Title: Small molecules in Tijuana River water (dissolved organic matter, positive-mode LC-MS/MS)

Water from the Tijuana River, which carries untreated and treated sewage to the coast at Imperial Beach, was extracted by PPL solid-phase extraction to capture dissolved organic matter. Extracts were analysed by untargeted LC-MS/MS in positive mode as part of a study of ocean-to-air transport of coastal pollutants. Names come from matching fragment spectra to reference libraries and are tentative.

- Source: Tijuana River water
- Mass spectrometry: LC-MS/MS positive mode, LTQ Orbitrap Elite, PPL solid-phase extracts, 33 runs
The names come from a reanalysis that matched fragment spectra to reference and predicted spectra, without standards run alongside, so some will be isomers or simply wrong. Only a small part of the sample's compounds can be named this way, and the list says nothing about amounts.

- Gabapentin | found in 33 of 33 runs
- Bezafibrate | found in 28 of 33 runs
- pyroGlu-Pro | found in 23 of 33 runs
- Benzoylecgonine | found in 20 of 33 runs
- 4-Acetamidoantipyrine | found in 18 of 33 runs
- Losartan carboxylic acid | found in 18 of 33 runs
- Clonixin | found in 17 of 33 runs
- Methyl 3alpha-hydroxy-12-oxocholan-24-oate | found in 16 of 33 runs
- Tyrosyl-proline | found in 16 of 33 runs
- 4-Aminoantipyrine | found in 15 of 33 runs
- Flunixin | found in 13 of 33 runs
- Androsta-1,4-diene-3,17-dione | found in 12 of 33 runs
- Phenylalanine | found in 9 of 33 runs
- Ethyl 3-(N-butylacetamido)propionate | found in 8 of 33 runs
- Acetyl-sulfamethoxazole | found in 7 of 33 runs
- Edetol | found in 7 of 33 runs
- Cocaine | found in 5 of 33 runs
- 4-Formylaminoantipyrine | found in 4 of 33 runs
- 12-Ketolithocholic acid | found in 3 of 33 runs
- gamma-Glutamylmethionine | found in 3 of 33 runs
- N,N'-Diacetylcadaverine | found in 3 of 33 runs
- Pregabalin | found in 3 of 33 runs
- 1,3-Diphenylurea | found in 2 of 33 runs
- 1-(3-Carboxypropyl)-3,7-dimethylxanthine | found in 2 of 33 runs
- Dihydroactinidiolide | found in 2 of 33 runs
- Kynurenine | found in 2 of 33 runs
- Phenylacetylglutamine | found in 2 of 33 runs

Most names are wastewater markers: pharmaceuticals and their metabolites (gabapentin, pregabalin, bezafibrate, losartan carboxylic acid, the metamizole metabolites 4-acetamidoantipyrine, 4-aminoantipyrine and 4-formylaminoantipyrine, acetyl-sulfamethoxazole, and the anti-inflammatories clonixin and flunixin, the latter a veterinary drug), cocaine with its main metabolite benzoylecgonine, and urinary metabolites such as phenylacetylglutamine. The insect repellent IR3535 (ethyl 3-(N-butylacetamido)propionate) is also consistent with sewage input.